Proteome of wild-type Streptomyces rimosus ATCC 10970 cells during oxytetracycline production (1 to 263 of 1579)

Streptomyces rimosus is a soil actinomycete that makes oxytetracycline, a broad-spectrum polyketide antibiotic assembled from acetyl-CoA and malonyl-CoA units. Cells of the wild-type strain ATCC 10970 were grown in shake flasks on a mannitol-based minimal medium. They were harvested at 24 h, in the main oxytetracycline production phase, which follows the onset of phosphate limitation. Whole-cell protein was measured by label-free LC-MS/MS.

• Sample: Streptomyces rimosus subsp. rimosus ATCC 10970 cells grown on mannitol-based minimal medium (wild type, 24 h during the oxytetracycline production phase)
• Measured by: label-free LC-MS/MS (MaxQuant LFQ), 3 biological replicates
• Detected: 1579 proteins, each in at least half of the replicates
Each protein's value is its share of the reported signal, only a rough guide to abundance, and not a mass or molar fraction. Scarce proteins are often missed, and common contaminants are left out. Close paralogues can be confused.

Elongation factor Tu (SRIMR7_22285): 33000 ppm; DNA protection during starvation protein (SRIMR7_10430): 30000 ppm; Phosphate-binding protein PstS 3 precursor (SRIMR7_16790): 26000 ppm; Glyceraldehyde-3-phosphate dehydrogenase 2 (SRIMR7_31425): 23000 ppm; Putative cysteine protease YraA (SRIMR7_08570): 22000 ppm; 60 kDa chaperonin 2 (SRIMR7_16185): 22000 ppm; Catalase HPII (SRIMR7_36300): 22000 ppm; Ketol-acid reductoisomerase (SRIMR7_11630): 19000 ppm; 60 kDa chaperonin 1 (SRIMR7_22605): 16000 ppm; DUF2795 domain-containing protein (SRIMR7_08380): 15000 ppm; Transketolase 2 (SRIMR7_05100): 13000 ppm; 10 kDa chaperonin (SRIMR7_22600): 12000 ppm.
Enolase (SRIMR7_24605): 11000 ppm; Transaldolase (SRIMR7_31475): 9800 ppm; Transketolase (SRIMR7_31480): 9700 ppm; Citrate synthase 1 (SRIMR7_26445): 8500 ppm; Cold shock-like protein 7.0 (SRIMR7_21850): 8300 ppm; F420-dependent glucose-6-phosphate dehydrogenase (SRIMR7_01150): 8100 ppm; Linear gramicidin synthase subunit B (SRIMR7_00910): 7700 ppm; Phosphoglycerate kinase (SRIMR7_31430): 7500 ppm; Chaperone protein DnaK (SRIMR7_20705): 6900 ppm; ATP synthase subunit beta (SRIMR7_12560): 6700 ppm; S-adenosylmethionine synthase (SRIMR7_34435): 6500 ppm; Elongation factor G (SRIMR7_22280): 6400 ppm.
General stress protein 16U (SRIMR7_16265): 6400 ppm; Polyribonucleotide nucleotidyltransferase (SRIMR7_10545): 6300 ppm; ATP synthase subunit alpha (SRIMR7_12570): 6100 ppm; Aconitate hydratase (SRIMR7_08835): 6000 ppm; Isocitrate dehydrogenase (SRIMR7_33780): 5800 ppm; DNA-directed RNA polymerase subunit beta (SRIMR7_22260): 5800 ppm; DNA-directed RNA polymerase subunit beta (SRIMR7_22255): 5600 ppm; Multifunctional 2-oxoglutarate metabolism enzyme (SRIMR7_12920): 5500 ppm; Putative thiosulfate sulfurtransferase (SRIMR7_16605): 5200 ppm; ATP-dependent Clp protease ATP-binding subunit ClpC1 (SRIMR7_17110): 5200 ppm; Oligopeptide-binding protein OppA precursor (SRIMR7_14025): 5000 ppm; D-3-phosphoglycerate dehydrogenase (SRIMR7_11625): 4900 ppm.
DNA-binding protein HU (SRIMR7_25465): 4600 ppm; Putative thiamine pyrophosphate-containing protein YdaP (SRIMR7_08160): 4600 ppm; Fructose-bisphosphate aldolase (SRIMR7_20795): 4600 ppm; S1 motif domain-containing protein (SRIMR7_31195): 4500 ppm; Glutamine synthetase (SRIMR7_30005): 4500 ppm; Dihydrolipoyllysine-residue acetyltransferase component of pyruvate dehydrogenase complex (SRIMR7_30080): 4400 ppm; Phosphoenolpyruvate carboxylase (SRIMR7_24450): 4400 ppm; Phosphate import ATP-binding protein PstB (SRIMR7_16805): 4300 ppm; Malate dehydrogenase (SRIMR7_15375): 4100 ppm; Formaldehyde dismutase (SRIMR7_08145): 4100 ppm; Superoxide dismutase (SRIMR7_26950): 4000 ppm; Pyruvate dehydrogenase [ubiquinone] (SRIMR7_08050): 3700 ppm.
Pyruvate kinase (SRIMR7_31105): 3600 ppm; 50S ribosomal protein L7/L12 (SRIMR7_22250): 3600 ppm; Trigger factor (SRIMR7_27045): 3500 ppm; Peroxiredoxin OsmC (SRIMR7_27420): 3500 ppm; Glucose-6-phosphate 1-dehydrogenase (SRIMR7_31470): 3500 ppm; 30S ribosomal protein S2 (SRIMR7_11025): 3400 ppm; DNA-directed RNA polymerase subunit alpha (SRIMR7_22455): 3200 ppm; F420-dependent glucose-6-phosphate dehydrogenase (SRIMR7_08140): 3200 ppm; Succinyl-CoA ligase (SRIMR7_15455): 3100 ppm; Phosphate-specific transport system accessory protein PhoU (SRIMR7_16395): 3100 ppm; Pyruvate dehydrogenase E1 component (SRIMR7_28265): 3100 ppm; Acryloyl-CoA reductase electron transfer subunit beta (SRIMR7_34745): 3100 ppm.
Phosphoserine aminotransferase (SRIMR7_15935): 3100 ppm; Tyrocidine synthase 3 (SRIMR7_12695): 3000 ppm; NAD-dependent malic enzyme (SRIMR7_13035): 2900 ppm; Succinate-semialdehyde dehydrogenase (SRIMR7_05455): 2800 ppm; Elongation factor Ts (SRIMR7_11020): 2800 ppm; Phosphoglycolate phosphatase (SRIMR7_08155): 2800 ppm; Peptidyl-prolyl cis-trans isomerase B (SRIMR7_19795): 2700 ppm; putative 3-hydroxybutyryl-CoA dehydrogenase (SRIMR7_07215): 2600 ppm; Adenosylhomocysteinase (SRIMR7_25120): 2600 ppm; Stress response protein SCP2 (SRIMR7_07395): 2600 ppm; Cytosol aminopeptidase (SRIMR7_30090): 2500 ppm; Dihydrolipoyl dehydrogenase (SRIMR7_30085): 2500 ppm.
Malyl-CoA lyase (SRIMR7_07235): 2500 ppm; 27 kDa antigen Cfp30B (SRIMR7_36310): 2400 ppm; ATP-dependent zinc metalloprotease FtsH (SRIMR7_17305): 2400 ppm; 30S ribosomal protein S5 (SRIMR7_22405): 2400 ppm; General stress protein 16U (SRIMR7_20435): 2300 ppm; Succinyl-CoA ligase (SRIMR7_15450): 2300 ppm; Heparin-binding hemagglutinin (SRIMR7_16765): 2200 ppm; Potassium-transporting ATPase B chain (SRIMR7_09870): 2200 ppm; Proteasome-associated ATPase (SRIMR7_33405): 2200 ppm; Glucose-6-phosphate dehydrogenase subunit (SRIMR7_31465): 2100 ppm; NADH dehydrogenase (SRIMR7_05105): 2100 ppm; Bacterioferritin (SRIMR7_30450): 2100 ppm.
Threonine synthase (SRIMR7_16200): 2100 ppm; DUF2795 domain-containing protein (SRIMR7_36680): 2100 ppm; Pyruvate kinase (SRIMR7_12275): 2100 ppm; Phospho-2-dehydro-3-deoxyheptonate aldolase (SRIMR7_30440): 2000 ppm; Thermophilic serine proteinase precursor (SRIMR7_31970): 2000 ppm; Glucose-6-phosphate isomerase (SRIMR7_31450): 2000 ppm; putative oxidoreductase YghA (SRIMR7_36690): 1900 ppm; Aminopeptidase N (SRIMR7_26895): 1900 ppm; Membrane lipoprotein TpN32 precursor (SRIMR7_33985): 1900 ppm; Phosphoenolpyruvate-protein phosphotransferase (SRIMR7_35810): 1900 ppm; 2,3-bisphosphoglycerate-dependent phosphoglycerate mutase (SRIMR7_16410): 1800 ppm; ATP-dependent Clp protease proteolytic subunit 1 (SRIMR7_27050): 1800 ppm.
Aspartokinase (SRIMR7_18110): 1800 ppm; Triosephosphate isomerase (SRIMR7_31435): 1800 ppm; Argininosuccinate lyase (SRIMR7_33925): 1800 ppm; DNA-binding protein (SRIMR7_11350): 1800 ppm; General stress protein 16U (SRIMR7_28280): 1800 ppm; Arsenite oxidase subunit AioB precursor (SRIMR7_30285): 1700 ppm; D-glycero-alpha-D-manno-heptose 1-phosphate guanylyltransferase (SRIMR7_35840): 1700 ppm; Xaa-Pro aminopeptidase 1 (SRIMR7_19100): 1700 ppm; 30S ribosomal protein S13 (SRIMR7_34415): 1700 ppm; 50S ribosomal protein L6 (SRIMR7_22395): 1700 ppm; Cell division protein FtsZ (SRIMR7_30635): 1700 ppm; Inosine-5-monophosphate dehydrogenase (SRIMR7_34520): 1600 ppm.
Phosphomannomutase/phosphoglucomutase (SRIMR7_25090): 1600 ppm; 6-phosphogluconate dehydrogenase, decarboxylating (SRIMR7_19730): 1600 ppm; Acyl-CoA dehydrogenase, middle domain (SRIMR7_00525): 1600 ppm; Ferredoxin (SRIMR7_13855): 1600 ppm; Dihydroorotase (SRIMR7_34385): 1600 ppm; Aspartate-semialdehyde dehydrogenase (SRIMR7_26920): 1600 ppm; NAD(P)H dehydrogenase (quinone) (SRIMR7_17385): 1600 ppm; Serine hydroxymethyltransferase 2 (SRIMR7_11925): 1600 ppm; 50S ribosomal protein L1 (SRIMR7_22235): 1600 ppm; Endonuclease YhcR precursor (SRIMR7_33940): 1600 ppm; PRC-barrel domain protein (SRIMR7_11620): 1500 ppm; 50S ribosomal protein L4 (SRIMR7_22325): 1500 ppm.
DNA gyrase subunit A (SRIMR7_19750): 1500 ppm; GTP-binding protein TypA/BipA (SRIMR7_14030): 1500 ppm; Aspartate aminotransferase (SRIMR7_22210): 1500 ppm; hypothetical protein (SRIMR7_22225): 1500 ppm; Dodecin family protein (SRIMR7_05210): 1500 ppm; Decarbamoylnovobiocin carbamoyltransferase (SRIMR7_08415): 1500 ppm; Electron transfer flavoprotein subunit beta (SRIMR7_34740): 1500 ppm; Acetyl-coenzyme A synthetase (SRIMR7_17765): 1500 ppm; Inositol-1-monophosphatase (SRIMR7_07350): 1500 ppm; putative oxidoreductase (SRIMR7_22680): 1500 ppm; putative oxidoreductase (SRIMR7_06820): 1500 ppm; Xylulose-5-phosphate/fructose-6-phosphate phosphoketolase (SRIMR7_05495): 1500 ppm.
Bifunctional purine biosynthesis protein PurH (SRIMR7_15425): 1500 ppm; Signal transduction histidine-protein kinase BarA (SRIMR7_00540): 1400 ppm; hypothetical protein (SRIMR7_12640): 1400 ppm; Succinate dehydrogenase flavoprotein subunit (SRIMR7_15090): 1400 ppm; Arginine biosynthesis bifunctional protein ArgJ (SRIMR7_33850): 1400 ppm; Acyl carrier protein (SRIMR7_28175): 1300 ppm; ATP-binding protein (SRIMR7_13685): 1300 ppm; Aminopeptidase N (SRIMR7_05970): 1300 ppm; Translation initiation factor IF-2 (SRIMR7_10715): 1300 ppm; ATP-dependent Clp protease proteolytic subunit 2 (SRIMR7_27055): 1300 ppm; 30S ribosomal protein S7 (SRIMR7_22275): 1300 ppm; Transcriptional regulatory protein DevR (DosR) (SRIMR7_37030): 1300 ppm.
Sensory transduction protein regX3 (SRIMR7_16385): 1300 ppm; Phosphoribosylformylglycinamidine synthase 2 (SRIMR7_21075): 1300 ppm; 50S ribosomal protein L5 (SRIMR7_22380): 1300 ppm; Bifunctional protein FolD protein (SRIMR7_15410): 1200 ppm; Adenylosuccinate lyase (SRIMR7_37310): 1200 ppm; Vitamin B12-dependent ribonucleotide reductase (SRIMR7_10185): 1200 ppm; 2,3,4,5-tetrahydropyridine-2,6-dicarboxylate N-succinyltransferase (SRIMR7_31590): 1200 ppm; Peptidase M16 inactive domain protein (SRIMR7_10005): 1200 ppm; Phthiocerol synthesis polyketide synthase type I PpsE (SRIMR7_00915): 1200 ppm; alpha-amylase (SRIMR7_16610): 1200 ppm; preprotein translocase subunit SecA (SRIMR7_25220): 1200 ppm; putative ABC transporter ATP-binding protein (SRIMR7_26690): 1200 ppm.
Bromoperoxidase-catalase (SRIMR7_13455): 1200 ppm; Adenylate kinase (SRIMR7_22425): 1200 ppm; Carbamoyl-phosphate synthase large chain (SRIMR7_34400): 1200 ppm; Alkyl hydroperoxide reductase AhpD (SRIMR7_14275): 1100 ppm; putative succinyl-diaminopimelate desuccinylase (SRIMR7_33160): 1100 ppm; DUF3052 domain-containing protein (SRIMR7_28270): 1100 ppm; Nucleoid-associated protein (SRIMR7_18125): 1100 ppm; Bifunctional IPC transferase and DIPP synthase (SRIMR7_05845): 1100 ppm; Anti-sigma-B factor antagonist (SRIMR7_17685): 1100 ppm; putative FAD-linked oxidoreductase (SRIMR7_04535): 1100 ppm; 30S ribosomal protein S16 (SRIMR7_11110): 1100 ppm; NAD-specific glutamate dehydrogenase (SRIMR7_25245): 1100 ppm.
Superoxide dismutase (SRIMR7_13070): 1100 ppm; Protease 3 precursor (SRIMR7_10010): 1100 ppm; Ribonuclease E (SRIMR7_27165): 1100 ppm; putative succinyl-diaminopimelate desuccinylase (SRIMR7_34865): 1100 ppm; 50S ribosomal protein L3 (SRIMR7_22320): 1100 ppm; Uncharacterized protein (SRIMR7_41625): 1100 ppm; 30S ribosomal protein S6 (SRIMR7_19580): 1100 ppm; 50S ribosomal protein L2 (SRIMR7_22335): 1000 ppm; ATP synthase subunit b (SRIMR7_12580): 1000 ppm; cAMP receptor protein (SRIMR7_17800): 1000 ppm; Gamma-aminobutyraldehyde dehydrogenase (SRIMR7_10950): 1000 ppm; 50S ribosomal protein L25 (SRIMR7_24470): 1000 ppm.
FeS cluster assembly protein SufD (SRIMR7_31525): 1000 ppm; Universal stress protein (SRIMR7_28480): 1000 ppm; Uncharacterized protein (SRIMR7_17655): 1000 ppm; putative acetyl-CoA acetyltransferase (SRIMR7_12435): 1000 ppm; DNA gyrase subunit B, novobiocin-resistant (SRIMR7_19745): 1000 ppm; CTP synthase (SRIMR7_32320): 1000 ppm; Light-repressed protein A (SRIMR7_25205): 1000 ppm; Inositol-3-phosphate synthase (SRIMR7_19615): 990 ppm; 50S ribosomal protein L13 (SRIMR7_22485): 990 ppm; NADH-quinone oxidoreductase subunit 3 (SRIMR7_21950): 990 ppm; Bifunctional protein GlmU (SRIMR7_24480): 990 ppm; DUF5129 domain-containing protein (SRIMR7_04930): 980 ppm.
30S ribosomal protein S10 (SRIMR7_22315): 980 ppm; Sulfur carrier protein CysO (SRIMR7_16195): 980 ppm; Acyl-CoA dehydrogenase (SRIMR7_01195): 980 ppm; 50S ribosomal protein L17 (SRIMR7_22460): 980 ppm; DUF885 domain-containing protein (SRIMR7_37235): 980 ppm; PspA/IM30 family protein (SRIMR7_30185): 970 ppm; putative hydrolase YxeP (SRIMR7_23935): 960 ppm; Pyridoxal biosynthesis lyase PdxS (SRIMR7_34200): 950 ppm; Styrene monooxygenase StyA (SRIMR7_12840): 950 ppm; Alanine--tRNA ligase (SRIMR7_34310): 950 ppm; Dihydrolipoyllysine-residue acetyltransferase component of pyruvate dehydrogenase complex (SRIMR7_20075): 940 ppm; Trans-aconitate 2-methyltransferase (SRIMR7_00515): 940 ppm.
30S ribosomal protein S8 (SRIMR7_22390): 930 ppm; Phenylalanine--tRNA ligase beta subunit (SRIMR7_33635): 930 ppm; General stress protein 16U (SRIMR7_07390): 920 ppm; Adenylosuccinate synthetase (SRIMR7_20860): 920 ppm; DUF427 domain-containing protein (SRIMR7_05550): 910 ppm; 50S ribosomal protein L10 (SRIMR7_22245): 910 ppm; D-arabitol-phosphate dehydrogenase (SRIMR7_38210): 910 ppm; Transcriptional regulator (SRIMR7_19790): 910 ppm; phosphoglyceromutase (SRIMR7_32060): 910 ppm; DUF3710 domain-containing protein (SRIMR7_09885): 910 ppm; D-lactate dehydrogenase (SRIMR7_30420): 900 ppm; putative glutamine synthetase 2 (SRIMR7_29770): 890 ppm.
Ornithine carbamoyltransferase (SRIMR7_09025): 890 ppm; Glycine--tRNA ligase (SRIMR7_27610): 880 ppm; Chaperone protein ClpB (SRIMR7_20740): 880 ppm; Acetate kinase (SRIMR7_12270): 880 ppm; Indole-3-glycerol phosphate synthase (SRIMR7_08615): 880 ppm; NAD-dependent malic enzyme (SRIMR7_25460): 870 ppm; Cell division protein SepF (SRIMR7_30650): 870 ppm; Glutamate--tRNA ligase (SRIMR7_11460): 870 ppm; Cyclic pyranopterin monophosphate synthase 1 (SRIMR7_05785): 860 ppm; Acetolactate synthase large subunit IlvB1 (SRIMR7_11640): 860 ppm; Enhanced intracellular survival protein (SRIMR7_07955): 860 ppm; ATP synthase subunit delta (SRIMR7_12575): 860 ppm.
DUF3117 domain-containing protein (SRIMR7_13805): 860 ppm; preprotein translocase subunit YajC (SRIMR7_34230): 850 ppm; 6-phosphogluconolactonase (SRIMR7_31460): 850 ppm; Chorismate synthase (SRIMR7_34330): 850 ppm; Ribose-phosphate pyrophosphokinase (SRIMR7_24475): 840 ppm; NH(3)-dependent NAD(+) synthetase (SRIMR7_11975): 840 ppm; Acetylornithine aminotransferase (SRIMR7_33860): 840 ppm; Non-hemolytic phospholipase C precursor (SRIMR7_06535): 830 ppm; heat shock protein GrpE (SRIMR7_20710): 830 ppm; 30S ribosomal protein S9 (SRIMR7_22490): 830 ppm; YciI-like protein (SRIMR7_06095): 830 ppm; ABC transporter domain-containing protein (SRIMR7_31535): 830 ppm.
Heme-degrading monooxygenase HmoB (SRIMR7_28555): 830 ppm; ABC transporter glutamine-binding protein GlnH precursor (SRIMR7_10315): 820 ppm; Putative lipid kinase BmrU (SRIMR7_07020): 820 ppm; putative ABC transporter-binding protein precursor (SRIMR7_25510): 820 ppm; Glutamate synthase (SRIMR7_30960): 820 ppm; Phosphate acetyltransferase (SRIMR7_12265): 810 ppm; Proteasome subunit beta precursor (SRIMR7_33420): 810 ppm; Elongation factor P (SRIMR7_34360): 800 ppm; Phosphate transport system permease protein PstA (SRIMR7_16800): 790 ppm; 3-isopropylmalate dehydrogenase (SRIMR7_11580): 780 ppm; Inosine-5-monophosphate dehydrogenase (SRIMR7_22670): 780 ppm; Tellurite resistance protein TerB (SRIMR7_20440): 780 ppm.
50S ribosomal protein L9 (SRIMR7_19565): 780 ppm; Choline oxidase (SRIMR7_15320): 780 ppm; ATP synthase gamma chain (SRIMR7_12565): 770 ppm; Alkaline shock protein 23 (SRIMR7_31900): 770 ppm; 30S ribosomal protein S13 (SRIMR7_22445): 770 ppm; Rod shape-determining protein MreB (SRIMR7_27105): 770 ppm; Acyl-CoA dehydrogenase (SRIMR7_07245): 760 ppm; 30S ribosomal protein S3 (SRIMR7_22350): 760 ppm; Transcriptional regulatory protein EmbR (SRIMR7_02380): 760 ppm; PTS-dependent dihydroxyacetone kinase, ADP-binding subunit DhaL (SRIMR7_35150): 760 ppm; YbjN domain-containing protein (SRIMR7_20745): 750 ppm.

The most abundant proteins are elongation factor Tu, chaperonins, and enzymes of glycolysis and the pentose phosphate pathway, as expected for a bacterial whole-cell proteome. The phosphate-binding protein PstS, the starvation protein Dps and catalase HPII also rank near the top. This fits cells that are facing phosphate limitation and entering stationary phase.